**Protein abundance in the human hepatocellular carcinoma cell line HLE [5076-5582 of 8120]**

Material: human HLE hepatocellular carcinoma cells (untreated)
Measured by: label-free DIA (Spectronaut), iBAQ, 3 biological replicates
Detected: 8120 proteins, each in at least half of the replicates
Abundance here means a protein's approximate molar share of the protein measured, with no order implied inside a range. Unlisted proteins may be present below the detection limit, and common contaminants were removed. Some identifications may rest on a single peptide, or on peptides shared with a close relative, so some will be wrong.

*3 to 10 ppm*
ABCC1; ABCC4; ABHD3; ABHD5; ABHD6; ACAP2; ACTMAP; ACTR8; ADGRG1; AEBP2; AGA; AGPAT4; AGRN; AHR; AKAP11.
AKAP13; AKT3; AKTIP; ALAS1; ALDH3B1; ALG9; ALKBH7; AMD1; ANAPC2; ANAPC4; ANGPTL4; ANKRD17; ANKRD52; ARFRP1; ARHGAP10.
ARHGAP5; ARHGEF40; ARID1B; ARID3A; ARL14EP; ARMC9; ARMCX2; ARSB; ASAP1; ATF7; ATF7IP; ATR; ATRIP; AVL9; AZI2.
B4GALT7; B9D1; BAG4; BCL3; BCL7B; BCR; BECN1; BHMT; BICD1; BIRC6; BLM; BPTF; BSCL2; BTN2A1; BUB1.
C12orf57; C17orf75; C19orf12; C1GALT1; C1orf174; C2orf76; C3; C5orf22; C7orf25; CAMK2B; CAMSAP2; CARNMT1; CASC3; CASKIN2; CASP9.
CBX4; CCDC9B; CCNDBP1; CCNY; CDK17; CDK8; CDR2; CEACAM7; CENPK; CENPQ; CENPT; CEP85; CEP97; CERS5; CHCHD5.
CHKA; CHKB; CHTF8; CISD3; CKAP2L; CLMN; CMTM4; CNNM3; CNOT11; CNOT8; CNTNAP1; COA1; COBLL1; COG2; COG3.
COMMD7; COQ7; CRAT; CRCP; CREBBP; CSNK1E; CTCF; CUEDC1; CUX1; CYBRD1; CYTH1; DCAF1; DCDC2; DDO; DDX31.
DENND4C; DGCR8; DGKA; DGUOK; DHX34; DIAPH3; DLC1; DNAJB14; DNAJC16; DNLZ; DOCK5; DPAGT1; DPH1; DTWD2; DVL1.
DVL3; DZIP1; EAF1; ECT2; EEFSEC; EHHADH; EHMT1; ELMO1; EML2; ENTPD6; EPB41; EPHB1; EPN3; ERCC4; ETV3.
EXD2; EXOC6B; EXT1; EYA3; FADS3; FAM111A; FAM120B; FAM120C; FAM168A; FAM210A; FAM241A; FAM241B; FAM3A; FAM76B; FARP1.
FBLN1; FBXL12; FBXO30; FBXO9; FCHSD2; FGF1; FIGNL1; FILIP1L; FKRP; FLVCR1; FLYWCH1; FMN2; FNBP1; FRMD4A; FZD7.
GALNT10; GAN; GCAT; GCC2; GGA1; GK; GLYCTK; GMEB2; GOLIM4; GOLM1; GORASP1; GPAT3; GPC6; GRB14; GRB7.
GSTA4; GTF2H1; GTF2H4; GTPBP6; GUF1; GXYLT1; HAUS2; HAUS3; HCFC2; HEATR5B; HLA-H; HNF1A; HNRNPCL1; HOGA1; HSPA1L.
HTT; ID1; IFRD2; IKBKB; ILRUN; INPP1; INTS10; INTS14; INTS4; INTS6; IRAK2; IRAK4; IRF2; ISG20L2; ITGA1.
ITPRIP; JMY; KAT8; KBTBD2; KBTBD4; KIAA1217; KIDINS220; KIF13B; KIF14; KIFC3; KIT; KLHDC4; KLHL7; LDAH; LGMN.
LIN9; LPGAT1; LRCH1; LRRC1; LRRK1; LTN1; LUM; LZTR1; MAGEA12; MAN2B1; MANBAL; MAP2; MAP3K2; MAPK10; MARS2.
MAZ; MCCC1; MECR; MED10; MED12; MED16; MED22; MED25; MED27; MED31; MEN1; METTL15; METTL2B; MFGE8; MGARP.
MGLL; MIA2; MIA3; MICA; MICU2; MID1IP1; MIS18A; MITD1; MITF; MKNK1; MSI1; MTERF4; MTFR1; MTG2; MTMR14.
MUL1; MYH14; MYLK; NAA16; NADSYN1; NAV1; NCAPG2; NCOA3; NDUFAF5; NEMP1; NFKBIA; NFRKB; NHEJ1; NHS; NHSL3.
NLRX1; NTHL1; NUDT12; NUP210; OGG1; OIP5; OPHN1; OSBPL10; OSBPL1A; OSBPL3; OSCP1; OSGEPL1; OSGIN1; OSTM1; OTUD7B.
OXSM; P3H4; PAAT; PAIP2; PARG; PARL; PARP12; PCCA; PCCB; PCDH7; PCF11; PDSS2; PDZD8; PFKFB2; PHIP.
PHYH; PIMREG; PIP4K2B; PKMYT1; PKP4; PLEKHG2; PMF1; PNISR; POLB; POLE; POLR3E; POMGNT1; POMK; PPP2R5B; PPTC7.
PRKAG2; PRKAR2B; PRKCD; PRMT7; PRPF39; PRRC2B; PSEN1; PSRC1; PTAR1; PTCD1; PTEN; PTPRA; PTS; PUS3; PUS7L.
QSOX2; R3HCC1; RAB3IP; RAB4B; RAD51C; RAI1; RALGAPB; RALGPS2; RANGRF; RAPH1; RBM47; RCE1; RDH10; REL; RERE.
RETREG2; RIGI; RIPK4; RMC1; RMND5A; RNASEH1; RNF14; RNF7; RPUSD2; RSPRY1; RXRA; RXRB; SACS; SAMD1; SAP30.
SBF1; SCAF1; SCOC; SCPEP1; SDCBP2; SDHD; SEC14L2; SEC16B; SEC22A; SEPHS2; SFT2D3; SFXN4; SGSH; SH3RF1; SHB.
SHKBP1; SIRT2; SKA1; SKA2; SLC25A19; SLC30A9; SLC35A2; SLC39A10; SLIT3; SLMAP; SLU7; SMARCA4; SMC6; SMG5; SMG7.
SNX11; SNX33; SNX7; SPINDOC; SRGAP1; SSH3; STARD10; STK39; SUDS3; SULT1C4; SYP; TADA2B; TAF5; TAF8; TAOK2.
TBC1D22A; TBC1D24; TDRP; TERF2; TEX2; TIMM10B; TIMP2; TIPIN; TMEM126B; TMEM179B; TMEM40; TMEM50B; TMLHE; TNFAIP2; TNFRSF10B.
TNPO2; TNS1; TOP3A; TOP3B; TOR3A; TOR4A; TOX3; TRAM1; TRAPPC6B; TRIM27; TRMU; TRUB2; TTC38; TUT1; TVP23B.
TXNL4A; TXNRD2; UBASH3A; UMAD1; UNK; UQCC4; UQCC5; USP19; USP25; USP32; UVRAG; VAMP8; VANGL1; VIRMA; VPS13C.
VPS26C; VPS37B; VPS39; WASF3; WDCP; WDR45; WDR76; WDR83; WIPI2; WLS; XPO4; YPEL5; ZC3H13; ZCCHC17; ZCCHC4.
ZCCHC9; ZEB2; ZFAND2B; ZFP36L2; ZMYND11; ZNF280C; ZNF512B; ZNF740; ZNF92; ZNFX1; ZNRF2; ZYG11B.